# Fgf13 – Fibroblast growth factor 13, Rattus norvegicus

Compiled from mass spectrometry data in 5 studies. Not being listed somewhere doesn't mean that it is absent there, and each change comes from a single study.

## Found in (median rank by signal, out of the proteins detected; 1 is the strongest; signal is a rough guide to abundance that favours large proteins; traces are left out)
* heart	#3100 of 6500 (2 studies, 1500 to 4600)
* frontal cortex	#3800 of 6700 (1 study)
* trigeminal ganglion	#3200 of 4800 (1 study)

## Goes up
* membrane-enriched fraction of rat L6 myoblast cell line differentiated into myotubes; 1 day of differentiation vs undifferentiated myoblasts: 2.1× (n=3)
* membrane-enriched fraction of rat L6 myoblast cell line differentiated into myotubes; 3 days of differentiation vs undifferentiated myoblasts: 4.3× (n=3)
* membrane-enriched fraction of rat L6 myoblast cell line differentiated into myotubes; 7-day myotubes vs undifferentiated myoblasts: 7.9× (n=3)